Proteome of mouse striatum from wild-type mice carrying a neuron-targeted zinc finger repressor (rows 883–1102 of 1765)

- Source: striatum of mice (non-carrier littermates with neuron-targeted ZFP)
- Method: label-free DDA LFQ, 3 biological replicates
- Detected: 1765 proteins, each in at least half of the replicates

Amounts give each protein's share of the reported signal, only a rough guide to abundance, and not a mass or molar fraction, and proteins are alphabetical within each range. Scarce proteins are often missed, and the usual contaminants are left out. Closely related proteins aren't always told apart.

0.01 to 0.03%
{"Symbol": "Abi2", "Name": "Abl interactor 2"}
{"Symbol": "Ablim2", "Name": "Actin-binding LIM protein 2"}
{"Symbol": "Ache", "Name": "Acetylcholinesterase"}
{"Symbol": "Acot13", "Name": "Acyl-coenzyme A thioesterase 13"}
{"Symbol": "Acyp1", "Name": "Acylphosphatase-1"}
{"Symbol": "Adss2", "Name": "Adenylosuccinate synthetase isozyme 2"}
{"Symbol": "Aifm1", "Name": "Apoptosis-inducing factor 1, mitochondrial"}
{"Symbol": "Aldh1l1", "Name": "Cytosolic 10-formyltetrahydrofolate dehydrogenase"}
{"Symbol": "Aldh7a1", "Name": "Alpha-aminoadipic semialdehyde dehydrogenase"}
{"Symbol": "Anxa7", "Name": "Annexin A7"}
{"Symbol": "Ap3b2", "Name": "AP-3 complex subunit beta-2"}
{"Symbol": "Ap3m2", "Name": "AP-3 complex subunit mu-2"}
{"Symbol": "Apex1", "Name": "DNA repair nuclease/redox regulator APEX1"}
{"Symbol": "Apmap", "Name": "Adipocyte plasma membrane-associated protein"}
{"Symbol": "Appl1", "Name": "DCC-interacting protein 13-alpha"}
{"Symbol": "Aspa", "Name": "Aspartoacylase"}
{"Symbol": "Atg3", "Name": "Ubiquitin-like-conjugating enzyme ATG3"}
{"Symbol": "Atl1", "Name": "Atlastin-1"}
{"Symbol": "Atp6v1g1", "Name": "V-type proton ATPase subunit G 1"}
{"Symbol": "Brsk1", "Name": "Serine/threonine-protein kinase BRSK1"}
{"Symbol": "Bsg", "Name": "Basigin"}
{"Symbol": "Cacna1e", "Name": "Voltage-dependent R-type calcium channel subunit alpha-1E"}
{"Symbol": "Cacna2d1", "Name": "Voltage-dependent calcium channel subunit alpha-2/delta-1"}
{"Symbol": "Cacybp", "Name": "Calcyclin-binding protein"}
{"Symbol": "Cadps", "Name": "Calcium-dependent secretion activator 1"}
{"Symbol": "Calr", "Name": "Calreticulin"}
{"Symbol": "Cbx3", "Name": "Chromobox protein homolog 3"}
{"Symbol": "Ccar2", "Name": "Cell cycle and apoptosis regulator protein 2"}
{"Symbol": "Cdh13", "Name": "Cadherin-13"}
{"Symbol": "Cdipt", "Name": "CDP-diacylglycerol--inositol 3-phosphatidyltransferase"}
{"Symbol": "Cdv3", "Name": "Protein CDV3"}
{"Symbol": "Chchd6", "Name": "MICOS complex subunit Mic25"}
{"Symbol": "Clic4", "Name": "Chloride intracellular channel protein 4"}
{"Symbol": "Cmpk1", "Name": "UMP-CMP kinase"}
{"Symbol": "Cnrip1", "Name": "CB1 cannabinoid receptor-interacting protein 1"}
{"Symbol": "Cntn2", "Name": "Contactin-2"}
{"Symbol": "Cntnap2", "Name": "Contactin-associated protein-like 2"}
{"Symbol": "Cops2", "Name": "COP9 signalosome complex subunit 2"}
{"Symbol": "Coro2b", "Name": "Coronin-2B"}
{"Symbol": "Creld1", "Name": "Protein disulfide isomerase Creld1"}
{"Symbol": "Crk", "Name": "Adapter molecule crk"}
{"Symbol": "Crkl", "Name": "Crk-like protein"}
{"Symbol": "Cryab", "Name": "Alpha-crystallin B chain"}
{"Symbol": "Csde1", "Name": "Cold shock domain-containing protein E1"}
{"Symbol": "Csnk2b", "Name": "Casein kinase II subunit beta"}
{"Symbol": "Ctbp1", "Name": "C-terminal-binding protein 1"}
{"Symbol": "Ctnnd2", "Name": "Catenin delta-2"}
{"Symbol": "Dcps", "Name": "m7GpppX diphosphatase"}
{"Symbol": "Ddt", "Name": "D-dopachrome decarboxylase"}
{"Symbol": "Ddx1", "Name": "ATP-dependent RNA helicase DDX1"}
{"Symbol": "Decr1", "Name": "2,4-dienoyl-CoA reductase [(3E)-enoyl-CoA-producing], mitochondrial"}
{"Symbol": "Diras2", "Name": "GTP-binding protein Di-Ras2"}
{"Symbol": "Dlgap1", "Name": "Disks large-associated protein 1"}
{"Symbol": "Dmxl2", "Name": "DmX-like protein 2"}
{"Symbol": "Dnaja2", "Name": "DnaJ homolog subfamily A member 2"}
{"Symbol": "Dnm2", "Name": "Dynamin-2"}
{"Symbol": "Dnpep", "Name": "Aspartyl aminopeptidase"}
{"Symbol": "Dpp6", "Name": "A-type potassium channel modulatory protein DPP6"}
{"Symbol": "Dst", "Name": "Dystonin"}
{"Symbol": "Dstn", "Name": "Destrin"}
{"Symbol": "Eef1d", "Name": "Elongation factor 1-delta"}
{"Symbol": "Eif3a", "Name": "Eukaryotic translation initiation factor 3 subunit A"}
{"Symbol": "Eif4a2", "Name": "Eukaryotic initiation factor 4A-II"}
{"Symbol": "Eif4h", "Name": "Eukaryotic translation initiation factor 4H"}
{"Symbol": "Eloc", "Name": "Elongin-C"}
{"Symbol": "Epha4", "Name": "Ephrin type-A receptor 4"}
{"Symbol": "Eprs1", "Name": "Bifunctional glutamate/proline--tRNA ligase"}
{"Symbol": "Ermn", "Name": "Ermin"}
{"Symbol": "Etfdh", "Name": "Electron transfer flavoprotein-ubiquinone oxidoreductase, mitochondrial"}
{"Symbol": "Ewsr1", "Name": "RNA-binding protein EWS"}
{"Symbol": "Fam171a2", "Name": "Protein FAM171A2"}
{"Symbol": "Farp1", "Name": "FERM, ARHGEF and pleckstrin domain-containing protein 1"}
{"Symbol": "Fkbp8", "Name": "Peptidyl-prolyl cis-trans isomerase FKBP8"}
{"Symbol": "Flot1", "Name": "Flotillin-1"}
{"Symbol": "Flot2", "Name": "Flotillin-2"}
{"Symbol": "Gabarapl1", "Name": "Gamma-aminobutyric acid receptor-associated protein-like 1"}
{"Symbol": "Gad1", "Name": "Glutamate decarboxylase 1"}
{"Symbol": "Gars1", "Name": "Glycine--tRNA ligase"}
{"Symbol": "Gart", "Name": "Trifunctional purine biosynthetic protein adenosine-3"}
{"Symbol": "Gas7", "Name": "Growth arrest-specific protein 7"}
{"Symbol": "Gipc1", "Name": "PDZ domain-containing protein GIPC1"}
{"Symbol": "Gmfb", "Name": "Glia maturation factor beta"}
{"Symbol": "Gnb5", "Name": "Guanine nucleotide-binding protein subunit beta-5"}
{"Symbol": "Gng2", "Name": "Guanine nucleotide-binding protein G(I)/G(S)/G(O) subunit gamma-2"}
{"Symbol": "Gnl1", "Name": "Guanine nucleotide-binding protein-like 1"}
{"Symbol": "Gpc1", "Name": "Glypican-1"}
{"Symbol": "Gpd1", "Name": "Glycerol-3-phosphate dehydrogenase [NAD(+)], cytoplasmic"}
{"Symbol": "Gpd1l", "Name": "Glycerol-3-phosphate dehydrogenase 1-like protein"}
{"Symbol": "Gpx1", "Name": "Glutathione peroxidase 1"}
{"Symbol": "Grm2", "Name": "Metabotropic glutamate receptor 2"}
{"Symbol": "Gstm5", "Name": "Glutathione S-transferase Mu 5"}
{"Symbol": "Hadh", "Name": "Hydroxyacyl-coenzyme A dehydrogenase, mitochondrial"}
{"Symbol": "Hadha", "Name": "Trifunctional enzyme subunit alpha, mitochondrial"}
{"Symbol": "Hadhb", "Name": "Trifunctional enzyme subunit beta, mitochondrial"}
{"Symbol": "Hars1", "Name": "Histidine--tRNA ligase, cytoplasmic"}
{"Symbol": "Hibadh", "Name": "3-hydroxyisobutyrate dehydrogenase, mitochondrial"}
{"Symbol": "Hint3", "Name": "Adenosine 5'-monophosphoramidase HINT3"}
{"Symbol": "Hnrnpab", "Name": "Heterogeneous nuclear ribonucleoprotein A/B"}
{"Symbol": "Hnrnph1", "Name": "Heterogeneous nuclear ribonucleoprotein H"}
{"Symbol": "Hnrnph2", "Name": "Heterogeneous nuclear ribonucleoprotein H2"}
{"Symbol": "Ilf2", "Name": "Interleukin enhancer-binding factor 2"}
{"Symbol": "Ilf3", "Name": "Interleukin enhancer-binding factor 3"}
{"Symbol": "Impact", "Name": "Protein IMPACT"}
{"Symbol": "Isoc2a", "Name": "Isochorismatase domain-containing protein 2A"}
{"Symbol": "Itpa", "Name": "Inosine triphosphate pyrophosphatase"}
{"Symbol": "Ivd", "Name": "Isovaleryl-CoA dehydrogenase, mitochondrial"}
{"Symbol": "Kars1", "Name": "Lysine--tRNA ligase"}
{"Symbol": "Kctd12", "Name": "BTB/POZ domain-containing protein KCTD12"}
{"Symbol": "Khsrp", "Name": "Far upstream element-binding protein 2"}
{"Symbol": "Kiaa0513", "Name": "Uncharacterized protein KIAA0513"}
{"Symbol": "Kif5c", "Name": "Kinesin heavy chain isoform 5C"}
{"Symbol": "Kras", "Name": "GTPase KRas"}
{"Symbol": "Lancl1", "Name": "Glutathione S-transferase LANCL1"}
{"Symbol": "Lin7c", "Name": "Protein lin-7 homolog C"}
{"Symbol": "Lmnb1", "Name": "Lamin-B1"}
{"Symbol": "Lrrc47", "Name": "Leucine-rich repeat-containing protein 47"}
{"Symbol": "Lrrc57", "Name": "Leucine-rich repeat-containing protein 57"}
{"Symbol": "Macroh2a2", "Name": "Core histone macro-H2A.2"}
{"Symbol": "Map6d1", "Name": "MAP6 domain-containing protein 1"}
{"Symbol": "Map7", "Name": "Ensconsin"}
{"Symbol": "Mat2a", "Name": "S-adenosylmethionine synthase isoform type-2"}
{"Symbol": "Micos13", "Name": "MICOS complex subunit MIC13"}
{"Symbol": "Mocs3", "Name": "Adenylyltransferase and sulfurtransferase MOCS3"}
{"Symbol": "Mpp1", "Name": "55 kDa erythrocyte membrane protein"}
{"Symbol": "Mpp2", "Name": "MAGUK p55 subfamily member 2"}
{"Symbol": "Mtarc2", "Name": "Mitochondrial amidoxime reducing component 2"}
{"Symbol": "Myh9", "Name": "Myosin-9"}
{"Symbol": "Myl12b", "Name": "Myosin regulatory light chain 12B"}
{"Symbol": "Nap1l1", "Name": "Nucleosome assembly protein 1-like 1"}
{"Symbol": "Naxd", "Name": "ATP-dependent (S)-NAD(P)H-hydrate dehydratase"}
{"Symbol": "Nckipsd", "Name": "NCK-interacting protein with SH3 domain"}
{"Symbol": "Ndrg1", "Name": "Protein NDRG1"}
{"Symbol": "Ndrg3", "Name": "Protein NDRG3"}
{"Symbol": "Ndufa5", "Name": "NADH dehydrogenase [ubiquinone] 1 alpha subcomplex subunit 5"}
{"Symbol": "Ndufab1", "Name": "Acyl carrier protein, mitochondrial"}
{"Symbol": "Ndufaf2", "Name": "NADH dehydrogenase [ubiquinone] 1 alpha subcomplex assembly factor 2"}
{"Symbol": "Ndufb7", "Name": "NADH dehydrogenase [ubiquinone] 1 beta subcomplex subunit 7"}
{"Symbol": "Ndufs3", "Name": "NADH dehydrogenase [ubiquinone] iron-sulfur protein 3, mitochondrial"}
{"Symbol": "Ndufv2", "Name": "NADH dehydrogenase [ubiquinone] flavoprotein 2, mitochondrial"}
{"Symbol": "Nebl", "Name": "LIM zinc-binding domain-containing Nebulette"}
{"Symbol": "Nedd8", "Name": "Ubiquitin-like protein NEDD8"}
{"Symbol": "Nfs1", "Name": "Cysteine desulfurase"}
{"Symbol": "Nmral1", "Name": "NmrA-like family domain-containing protein 1"}
{"Symbol": "Nmt1", "Name": "Glycylpeptide N-tetradecanoyltransferase 1"}
{"Symbol": "Nnt", "Name": "NAD(P) transhydrogenase, mitochondrial"}
{"Symbol": "Nudc", "Name": "Nuclear migration protein nudC"}
{"Symbol": "Olfm1", "Name": "Noelin"}
{"Symbol": "Paics", "Name": "Bifunctional phosphoribosylaminoimidazole carboxylase/phosphoribosylaminoimidazole succinocarboxamide synthetase"}
{"Symbol": "Pcsk1n", "Name": "ProSAAS"}
{"Symbol": "Pdcd6ip", "Name": "Programmed cell death 6-interacting protein"}
{"Symbol": "Pfkl", "Name": "ATP-dependent 6-phosphofructokinase, liver type"}
{"Symbol": "Pgp", "Name": "Glycerol-3-phosphate phosphatase"}
{"Symbol": "Pitpnm2", "Name": "Membrane-associated phosphatidylinositol transfer protein 2"}
{"Symbol": "Plpbp", "Name": "Pyridoxal phosphate homeostasis protein"}
{"Symbol": "Ppa1", "Name": "Inorganic pyrophosphatase"}
{"Symbol": "Ppa2", "Name": "Inorganic pyrophosphatase 2, mitochondrial"}
{"Symbol": "Ppm1a", "Name": "Protein phosphatase 1A"}
{"Symbol": "Ppm1h", "Name": "Protein phosphatase 1H"}
{"Symbol": "Ppp1r11", "Name": "E3 ubiquitin-protein ligase PPP1R11"}
{"Symbol": "Ppp2r5e", "Name": "Serine/threonine-protein phosphatase 2A 56 kDa regulatory subunit epsilon isoform"}
{"Symbol": "Ppp3cb", "Name": "Serine/threonine-protein phosphatase 2B catalytic subunit beta isoform"}
{"Symbol": "Prdx3", "Name": "Thioredoxin-dependent peroxide reductase, mitochondrial"}
{"Symbol": "Prkacb", "Name": "cAMP-dependent protein kinase catalytic subunit beta"}
{"Symbol": "Prkca", "Name": "Protein kinase C alpha type"}
{"Symbol": "Prpsap2", "Name": "Phosphoribosyl pyrophosphate synthase-associated protein 2"}
{"Symbol": "Prrc2a", "Name": "Protein PRRC2A"}
{"Symbol": "Psap", "Name": "Prosaposin"}
{"Symbol": "Psma2", "Name": "Proteasome subunit alpha type-2"}
{"Symbol": "Psma7", "Name": "Proteasome subunit alpha type-7"}
{"Symbol": "Psmc5", "Name": "26S proteasome regulatory subunit 8"}
{"Symbol": "Psmc6", "Name": "26S proteasome regulatory subunit 10B"}
{"Symbol": "Ptk2b", "Name": "Protein-tyrosine kinase 2-beta"}
{"Symbol": "Purb", "Name": "Transcriptional regulator protein Pur-beta"}
{"Symbol": "Pvalb", "Name": "Parvalbumin alpha"}
{"Symbol": "Rab14", "Name": "Ras-related protein Rab-14"}
{"Symbol": "Rab35", "Name": "Ras-related protein Rab-35"}
{"Symbol": "Rab7a", "Name": "Ras-related protein Rab-7a"}
{"Symbol": "Rad23b", "Name": "UV excision repair protein RAD23 homolog B"}
{"Symbol": "Ranbp1", "Name": "Ran-specific GTPase-activating protein"}
{"Symbol": "Rasal1", "Name": "RasGAP-activating-like protein 1"}
{"Symbol": "Rock2", "Name": "Rho-associated protein kinase 2"}
{"Symbol": "Rpl11", "Name": "Large ribosomal subunit protein uL5"}
{"Symbol": "Rpl12", "Name": "Large ribosomal subunit protein uL11"}
{"Symbol": "Rplp1", "Name": "Large ribosomal subunit protein P1"}
{"Symbol": "Rps10", "Name": "Small ribosomal subunit protein eS10"}
{"Symbol": "Rps15", "Name": "Small ribosomal subunit protein uS19"}
{"Symbol": "Rps21", "Name": "Small ribosomal subunit protein eS21"}
{"Symbol": "Rps9", "Name": "Small ribosomal subunit protein uS4"}
{"Symbol": "Rufy3", "Name": "Protein RUFY3"}
{"Symbol": "Ruvbl1", "Name": "RuvB-like 1"}
{"Symbol": "Sccpdh", "Name": "Saccharopine dehydrogenase-like oxidoreductase"}
{"Symbol": "Sec14l2", "Name": "SEC14-like protein 2"}
{"Symbol": "Sec31a", "Name": "Protein transport protein Sec31A"}
{"Symbol": "Septin2", "Name": "Septin-2"}
{"Symbol": "Serpina3k", "Name": "Serine protease inhibitor A3K"}
{"Symbol": "Sfxn1", "Name": "Sideroflexin-1"}
{"Symbol": "Sh3gl1", "Name": "Endophilin-A2"}
{"Symbol": "Sipa1l1", "Name": "Signal-induced proliferation-associated 1-like protein 1"}
{"Symbol": "Skt", "Name": "Sickle tail protein"}
{"Symbol": "Slc17a6", "Name": "Vesicular glutamate transporter 2"}
{"Symbol": "Slc44a1", "Name": "Choline transporter-like protein 1"}
{"Symbol": "Slc4a10", "Name": "Sodium-driven chloride bicarbonate exchanger"}
{"Symbol": "Smap1", "Name": "Stromal membrane-associated protein 1"}
{"Symbol": "Srr", "Name": "Serine racemase"}
{"Symbol": "Stxbp3", "Name": "Syntaxin-binding protein 3"}
{"Symbol": "Sugt1", "Name": "Protein SGT1 homolog"}
{"Symbol": "Tbca", "Name": "Tubulin-specific chaperone A"}
{"Symbol": "Tmem30a", "Name": "Cell cycle control protein 50A"}
{"Symbol": "Tmpo", "Name": "Lamina-associated polypeptide 2, isoforms beta/delta/epsilon/gamma"}
{"Symbol": "Tnik", "Name": "Traf2 and NCK-interacting protein kinase"}
{"Symbol": "Tpp2", "Name": "Tripeptidyl-peptidase 2"}
{"Symbol": "Trim28", "Name": "Transcription intermediary factor 1-beta"}
{"Symbol": "Trim3", "Name": "Tripartite motif-containing protein 3"}
{"Symbol": "Ttyh1", "Name": "Protein tweety homolog 1"}
{"Symbol": "Txnl1", "Name": "Thioredoxin-like protein 1"}
{"Symbol": "Ufc1", "Name": "Ubiquitin-fold modifier-conjugating enzyme 1"}
{"Symbol": "Wars1", "Name": "Tryptophan--tRNA ligase, cytoplasmic"}
{"Symbol": "Wfs1", "Name": "Wolframin"}
{"Symbol": "Xpnpep1", "Name": "Xaa-Pro aminopeptidase 1"}
{"Symbol": "Yars1", "Name": "Tyrosine--tRNA ligase, cytoplasmic"}